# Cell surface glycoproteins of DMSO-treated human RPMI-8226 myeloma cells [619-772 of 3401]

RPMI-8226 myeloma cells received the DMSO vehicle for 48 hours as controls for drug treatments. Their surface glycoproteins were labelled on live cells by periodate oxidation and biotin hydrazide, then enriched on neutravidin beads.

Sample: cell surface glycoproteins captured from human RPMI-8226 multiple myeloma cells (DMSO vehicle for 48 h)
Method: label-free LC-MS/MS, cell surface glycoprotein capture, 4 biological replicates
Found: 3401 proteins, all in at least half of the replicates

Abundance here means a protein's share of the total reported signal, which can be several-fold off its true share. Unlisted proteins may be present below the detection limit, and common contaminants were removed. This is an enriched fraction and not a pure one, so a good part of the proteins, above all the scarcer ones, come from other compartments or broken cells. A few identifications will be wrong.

Volume-regulated anion channel subunit LRRC8C (LRRC8C) [Q8TDW0]  0.021%, annotated in: cell membrane and endoplasmic reticulum
Large ribosomal subunit protein uL16m (MRPL16) [Q9NX20]  0.021%, annotated in: mitochondrion
Midasin (MDN1) [Q9NU22]  0.021%, annotated in: nucleus and nucleolus
Small ribosomal subunit protein eS24 (RPS24) [P62847]  0.021%, annotated in: cytoplasm and nucleus
Core histone macro-H2A.1 (MACROH2A1) [O75367]  0.021%, annotated in: nucleus and chromosome
Phenylalanine--tRNA ligase beta subunit (FARSB) [Q9NSD9]  0.021%, annotated in: cytoplasm
X-ray repair cross-complementing protein 6 (XRCC6) [P12956]  0.021%, annotated in: nucleus and chromosome
Guanine nucleotide-binding protein G(s) subunit alpha isoforms short (GNAS) [P63092]  0.021%, annotated in: cell membrane
Pyruvate dehydrogenase E1 component subunit beta, mitochondrial (PDHB) [P11177]  0.021%, annotated in: mitochondrion
Spectrin beta chain, non-erythrocytic 1 (SPTBN1) [Q01082]  0.021%, annotated in: cytoplasm and cytoskeleton
GPI-anchor transamidase component PIGT (PIGT) [Q969N2]  0.021%, annotated in: endoplasmic reticulum
Reticulon-3 (RTN3) [O95197]  0.021%, annotated in: endoplasmic reticulum and Golgi
Interleukin enhancer-binding factor 3 (ILF3) [Q12906]  0.021%, annotated in: nucleus and nucleolus
Ribosomal protein uL30-like (RPL7L1) [Q6DKI1]  0.021%
28S rRNA (cytosine(4447)-C(5))-methyltransferase (NOP2) [P46087]  0.021%, annotated in: nucleus and nucleolus
ATP synthase peripheral stalk subunit d, mitochondrial (ATP5PD) [O75947]  0.021%, annotated in: mitochondrion
Serine/arginine repetitive matrix protein 1 (SRRM1) [Q8IYB3]  0.02%, annotated in: nucleus
Inosine-5'-monophosphate dehydrogenase 2 (IMPDH2) [P12268]  0.02%, annotated in: cytoplasm and nucleus
Large neutral amino acids transporter small subunit 3 (SLC43A1) [O75387]  0.02%, annotated in: cell membrane and apical cell membrane
Citrate synthase, mitochondrial (CS) [O75390]  0.02%, annotated in: mitochondrion
DNA mismatch repair protein Msh6 (MSH6) [P52701]  0.02%, annotated in: nucleus and chromosome
Large ribosomal subunit protein eL31 (RPL31) [P62899]  0.02%, annotated in: cytoplasm
Treacle protein (TCOF1) [Q13428]  0.02%, annotated in: nucleus and nucleolus
Dual specificity mitogen-activated protein kinase kinase 2 (MAP2K2) [P36507]  0.02%, annotated in: cytoplasm and membrane
45 kDa calcium-binding protein (SDF4) [Q9BRK5]  0.02%, annotated in: Golgi and cytoplasm
Chitobiosyldiphosphodolichol beta-mannosyltransferase (ALG1) [Q9BT22]  0.02%, annotated in: endoplasmic reticulum
Nuclear pore complex protein Nup133 (NUP133) [Q8WUM0]  0.02%, annotated in: nucleus and nuclear pore complex
Mitochondrial glutamate carrier 1 (SLC25A22) [Q9H936]  0.02%, annotated in: mitochondrion
Butyrophilin subfamily 3 member A2 (BTN3A2) [P78410]  0.02%, annotated in: cell membrane
Mitochondrial import inner membrane translocase subunit TIM44 (TIMM44) [O43615]  0.02%, annotated in: mitochondrion
Transitional endoplasmic reticulum ATPase (VCP) [P55072]  0.02%, annotated in: cytoplasm and cytosol
ATP-dependent RNA helicase DDX3X (DDX3X/DDX3Y) [O00571]  0.02%, annotated in: cell membrane and nucleus
Nuclear pore complex protein Nup214 (NUP214) [P35658]  0.02%, annotated in: nucleus and nuclear pore complex
Structural maintenance of chromosomes flexible hinge domain-containing protein 1 (SMCHD1) [A6NHR9]  0.02%, annotated in: chromosome
AP-3 complex subunit delta-1 (AP3D1) [O14617]  0.02%, annotated in: cytoplasm and Golgi
Interleukin enhancer-binding factor 2 (ILF2) [Q12905]  0.02%, annotated in: nucleus and nucleolus
Acylglycerol kinase, mitochondrial (AGK) [Q53H12]  0.02%, annotated in: mitochondrion
Thioredoxin-dependent peroxide reductase, mitochondrial (PRDX3) [P30048]  0.02%, annotated in: mitochondrion and cytoplasm
Phospholipid-transporting ATPase IF (ATP11B) [Q9Y2G3]  0.02%, annotated in: recycling endosome membrane and early endosome
Antigen peptide transporter 1 (TAP1) [Q03518]  0.02%, annotated in: endoplasmic reticulum
Histone H1.2 (H1-2/H1-1) [P16403]  0.02%, annotated in: nucleus and chromosome
Alpha-1,3-mannosyl-glycoprotein 2-beta-N-acetylglucosaminyltransferase (MGAT1) [P26572]  0.02%, annotated in: Golgi and cytoplasm
Protein phosphatase 1 regulatory subunit 29 (ELFN2) [Q5R3F8]  0.02%, annotated in: membrane
Nuclear pore complex protein Nup98-Nup96 (NUP98) [P52948]  0.02%, annotated in: nucleus and nuclear pore complex
3-hydroxyacyl-CoA dehydrogenase type-2 (HSD17B10) [Q99714]  0.02%, annotated in: mitochondrion
Single-stranded DNA-binding protein, mitochondrial (SSBP1) [Q04837]  0.019%, annotated in: mitochondrion
Eukaryotic translation elongation factor 1 epsilon-1 (EEF1E1) [O43324]  0.019%, annotated in: cytoplasm and cytosol
DnaJ homolog subfamily A member 2 (DNAJA2) [O60884]  0.019%, annotated in: membrane
Polyadenylate-binding protein 1 (PABPC1) [P11940]  0.019%, annotated in: cytoplasm and stress granule
Syntenin-1 (SDCBP) [O00560]  0.019%, annotated in: cell junction and focal adhesion
Heterogeneous nuclear ribonucleoprotein U-like protein 2 (HNRNPUL2) [Q1KMD3]  0.019%, annotated in: nucleus
Ras-related protein Rab-7a (RAB7A) [P51149]  0.019%, annotated in: cytoplasmic vesicle and phagosome membrane
Prenylcysteine oxidase 1-like (PCYOX1L) [Q8NBM8]  0.019%, annotated in: secreted
Cytochrome b-c1 complex subunit 8 (UQCRQ) [O14949]  0.019%, annotated in: mitochondrion
Tubulin alpha-4A chain (TUBA4A) [P68366]  0.019%, annotated in: cytoplasm and cytoskeleton
26S proteasome regulatory subunit 7 (PSMC2) [P35998]  0.019%, annotated in: cytoplasm
Eukaryotic translation initiation factor 4 gamma 1 (EIF4G1) [Q04637]  0.019%, annotated in: cytoplasm and nucleus
NADH dehydrogenase [ubiquinone] 1 alpha subcomplex subunit 12 (NDUFA12) [Q9UI09]  0.019%, annotated in: mitochondrion
Small nuclear ribonucleoprotein Sm D3 (SNRPD3) [P62318]  0.019%, annotated in: cytoplasm and cytosol
Carboxypeptidase D (CPD) [O75976]  0.019%, annotated in: cell membrane
Lymphocyte function-associated antigen 3 (CD58) [P19256]  0.019%, annotated in: cell membrane
Interleukin-6 receptor subunit beta (IL6ST) [P40189]  0.019%, annotated in: cell membrane and secreted
Sulfhydryl oxidase 2 (QSOX2) [Q6ZRP7]  0.019%, annotated in: membrane and secreted
Protein transport protein Sec16A (SEC16A) [O15027]  0.019%, annotated in: endoplasmic reticulum and Golgi
Endoplasmic reticulum transmembrane helix translocase (ATP13A1) [Q9HD20]  0.019%, annotated in: endoplasmic reticulum
Constitutive coactivator of PPAR-gamma-like protein 1 (FAM120A) [Q9NZB2]  0.019%, annotated in: cytoplasm and cell membrane
Immunoglobulin J chain (JCHAIN) [P01591]  0.018%, annotated in: secreted
Cytochrome b-c1 complex subunit Rieske, mitochondrial (UQCRFS1/UQCRFS1P1) [P47985]  0.018%, annotated in: mitochondrion
Prostatic acid phosphatase (ACP3) [P15309]  0.018%, annotated in: secreted and cell membrane
Nucleolar GTP-binding protein 2 (GNL2) [Q13823]  0.018%, annotated in: nucleus and nucleolus
EH domain-containing protein 1 (EHD1) [Q9H4M9]  0.018%, annotated in: recycling endosome membrane and early endosome membrane
Butyrophilin subfamily 3 member A3 (BTN3A3) [O00478]  0.018%, annotated in: cell membrane
Histone-lysine N-methyltransferase 2C (KMT2C) [Q8NEZ4]  0.018%, annotated in: nucleus
Chromobox protein homolog 3 (CBX3) [Q13185]  0.018%, annotated in: nucleus
X-ray repair cross-complementing protein 5 (XRCC5) [P13010]  0.018%, annotated in: nucleus and nucleolus
Extended synaptotagmin-2 (ESYT2) [A0FGR8]  0.018%, annotated in: cell membrane and endoplasmic reticulum
Sodium/potassium-transporting ATPase subunit alpha-3 (ATP1A3) [P13637]  0.018%, annotated in: cell membrane
Eukaryotic translation initiation factor 3 subunit D (EIF3D) [O15371]  0.018%, annotated in: cytoplasm
Transmembrane protein 126A (TMEM126A) [Q9H061]  0.018%, annotated in: mitochondrion
Atypical kinase COQ8A, mitochondrial (COQ8A) [Q8NI60]  0.018%, annotated in: mitochondrion
Palmitoyltransferase ZDHHC5 (ZDHHC5) [Q9C0B5]  0.018%, annotated in: cell membrane and synapse
THO complex subunit 2 (THOC2) [Q8NI27]  0.018%, annotated in: nucleus and cytoplasm
NADH dehydrogenase [ubiquinone] 1 alpha subcomplex subunit 5 (NDUFA5) [Q16718]  0.018%, annotated in: mitochondrion
Neural cell adhesion molecule 1 (NCAM1) [P13591]  0.018%, annotated in: cell membrane and secreted
Protein EVI2A (EVI2A) [P22794]  0.018%, annotated in: membrane
Heterogeneous nuclear ribonucleoprotein A3 (HNRNPA3) [P51991]  0.018%, annotated in: nucleus
Enoyl-CoA delta isomerase 1, mitochondrial (ECI1) [P42126]  0.018%, annotated in: mitochondrion
ADP-ribosylation factor 4 (ARF4) [P18085]  0.018%, annotated in: Golgi and membrane
Superkiller complex protein 3 (SKIC3) [Q6PGP7]  0.018%, annotated in: cytoplasm and nucleus
Nuclear pore complex protein Nup153 (NUP153) [P49790]  0.018%, annotated in: nucleus and nuclear pore complex
Nucleoside diphosphate kinase 3 (NME3) [Q13232]  0.018%, annotated in: mitochondrion and cytoplasm
RuvB-like 2 (RUVBL2) [Q9Y230]  0.018%, annotated in: nucleus and nucleoplasm
Translocon-associated protein subunit gamma (SSR3) [Q9UNL2]  0.018%, annotated in: endoplasmic reticulum
DNA replication licensing factor MCM2 (MCM2) [P49736]  0.018%, annotated in: nucleus and chromosome
NADH dehydrogenase [ubiquinone] 1 beta subcomplex subunit 10 (NDUFB10) [O96000]  0.017%, annotated in: mitochondrion
Succinate--CoA ligase [ADP-forming] subunit beta, mitochondrial (SUCLA2) [Q9P2R7]  0.017%, annotated in: mitochondrion
Cell surface glycoprotein MUC18 (MCAM) [P43121]  0.017%, annotated in: membrane
Leukocyte immunoglobulin-like receptor subfamily B member 1 (LILRB1) [Q8NHL6]  0.017%, annotated in: cell membrane and secreted
ATP-binding cassette sub-family E member 1 (ABCE1) [P61221]  0.017%, annotated in: cytoplasm and mitochondrion
Cytoplasmic FMR1-interacting protein 2 (CYFIP2) [Q96F07]  0.017%, annotated in: cytoplasm and nucleus
U4/U6 small nuclear ribonucleoprotein Prp31 (PRPF31) [Q8WWY3]  0.017%, annotated in: nucleus and cajal body
Fanconi anemia group I protein (FANCI) [Q9NVI1]  0.017%, annotated in: nucleus and cytoplasm
Exportin-5 (XPO5) [Q9HAV4]  0.017%, annotated in: nucleus and cytoplasm
Protein RER1 (RER1) [O15258]  0.017%, annotated in: Golgi
Glutathione peroxidase 7 (GPX7) [Q96SL4]  0.017%, annotated in: secreted
Plexin-A2 (PLXNA2) [O75051]  0.017%, annotated in: cell membrane
Cytoskeleton-associated protein 5 (CKAP5) [Q14008]  0.017%, annotated in: cytoplasm and cytoskeleton
Cell division control protein 42 homolog (CDC42) [P60953]  0.017%, annotated in: cell membrane and cytoplasm
V-type proton ATPase 116 kDa subunit a 3 (TCIRG1) [Q13488]  0.017%, annotated in: membrane
Protein S100-A4 (S100A4) [P26447]  0.017%, annotated in: secreted and nucleus
Myeloid cell surface antigen CD33 (CD33) [P20138]  0.017%, annotated in: cell membrane and peroxisome
SRA stem-loop-interacting RNA-binding protein, mitochondrial (SLIRP) [Q9GZT3]  0.017%, annotated in: mitochondrion and nucleus
B-cell receptor-associated protein 31 (BCAP31) [P51572]  0.017%, annotated in: endoplasmic reticulum
T-cell surface glycoprotein CD8 beta chain (CD8B) [P10966]  0.017%, annotated in: cell membrane and secreted
Tropomyosin alpha-3 chain (TPM3) [P06753]  0.017%, annotated in: cytoplasm and cytoskeleton
Activity-dependent neuroprotector homeobox protein (ADNP) [Q9H2P0]  0.017%, annotated in: nucleus and chromosome
Prolyl 4-hydroxylase subunit alpha-1 (P4HA1) [P13674]  0.017%, annotated in: endoplasmic reticulum
Small nuclear ribonucleoprotein Sm D1 (SNRPD1) [P62314]  0.016%, annotated in: cytoplasm and cytosol
Chitinase domain-containing protein 1 (CHID1) [Q9BWS9]  0.016%, annotated in: secreted and lysosome
Nuclear pore complex protein Nup160 (NUP160) [Q12769]  0.016%, annotated in: nucleus and nuclear pore complex
Serine-protein kinase ATM (ATM) [Q13315]  0.016%, annotated in: nucleus and cytoplasmic vesicle
Deoxynucleoside triphosphate triphosphohydrolase SAMHD1 (SAMHD1) [Q9Y3Z3]  0.016%, annotated in: nucleus and chromosome
Gem-associated protein 5 (GEMIN5) [Q8TEQ6]  0.016%, annotated in: nucleus and nucleoplasm
Phosphatidylserine synthase 1 (PTDSS1) [P48651]  0.016%, annotated in: endoplasmic reticulum
NADH-cytochrome b5 reductase 3 (CYB5R3) [P00387]  0.016%, annotated in: endoplasmic reticulum and mitochondrion
GPI-anchor transamidase (PIGK) [Q92643]  0.016%, annotated in: endoplasmic reticulum
Isocitrate dehydrogenase [NAD] subunit alpha, mitochondrial (IDH3A) [P50213]  0.016%, annotated in: mitochondrion
Insulin-like growth factor 2 mRNA-binding protein 3 (IGF2BP3) [O00425]  0.016%, annotated in: nucleus and cytoplasm
Protein ELYS (AHCTF1) [Q8WYP5]  0.016%, annotated in: cytoplasm and nucleus
Eukaryotic translation initiation factor 3 subunit E (EIF3E) [P60228]  0.016%, annotated in: cytoplasm and nucleus
GMP synthase [glutamine-hydrolyzing] (GMPS) [P49915]  0.016%, annotated in: cytoplasm and cytosol
AP-2 complex subunit mu (AP2M1) [Q96CW1]  0.016%, annotated in: cell membrane and membrane
Transmembrane protein 43 (TMEM43) [Q9BTV4]  0.016%, annotated in: endoplasmic reticulum and nucleus
Endoplasmic reticulum resident protein 29 (ERP29) [P30040]  0.016%, annotated in: endoplasmic reticulum and melanosome
Lysocardiolipin acyltransferase 1 (LCLAT1) [Q6UWP7]  0.016%, annotated in: endoplasmic reticulum
Transportin-3 (TNPO3) [Q9Y5L0]  0.016%, annotated in: nucleus and cytoplasm
Transmembrane protein 94 (TMEM94) [Q12767]  0.016%, annotated in: endoplasmic reticulum
Ras-related protein Rab-27A (RAB27A) [P51159]  0.016%, annotated in: membrane and melanosome
Transportin-1 (TNPO1) [Q92973]  0.016%, annotated in: cytoplasm and nucleus
C-X-C chemokine receptor type 4 (CXCR4) [P61073]  0.016%, annotated in: cell membrane and cell junction
Ribosomal protein eS27-like (RPS27L) [Q71UM5]  0.016%
Ribosomal L1 domain-containing protein 1 (RSL1D1) [O76021]  0.015%, annotated in: nucleus and nucleolus
Integrin alpha-5 (ITGA5) [P08648]  0.015%, annotated in: cell membrane and cell junction
Deoxyuridine 5'-triphosphate nucleotidohydrolase, mitochondrial (DUT) [P33316]  0.015%, annotated in: nucleus and mitochondrion
Testis-expressed protein 10 (TEX10) [Q9NXF1]  0.015%, annotated in: nucleus and nucleoplasm
Small ribosomal subunit protein uS2 (RPSA) [P08865]  0.015%, annotated in: cell membrane and cytoplasm
NADH dehydrogenase [ubiquinone] flavoprotein 2, mitochondrial (NDUFV2) [P19404]  0.015%, annotated in: mitochondrion
Adipocyte plasma membrane-associated protein (APMAP) [Q9HDC9]  0.015%, annotated in: membrane
Chromodomain-helicase-DNA-binding protein 2 (CHD2) [O14647]  0.015%, annotated in: nucleus
NADH dehydrogenase [ubiquinone] 1 alpha subcomplex subunit 13 (NDUFA13) [Q9P0J0]  0.015%, annotated in: mitochondrion and nucleus
Rho GTPase-activating protein 4 (ARHGAP4) [P98171]  0.015%, annotated in: cytoplasm
Solute carrier family 26 member 6 (SLC26A6) [Q9BXS9]  0.015%, annotated in: cell membrane and apical cell membrane
Replication factor C subunit 5 (RFC5) [P40937]  0.015%, annotated in: nucleus
Polyadenylate-binding protein 4 (PABPC4) [Q13310]  0.015%, annotated in: cytoplasm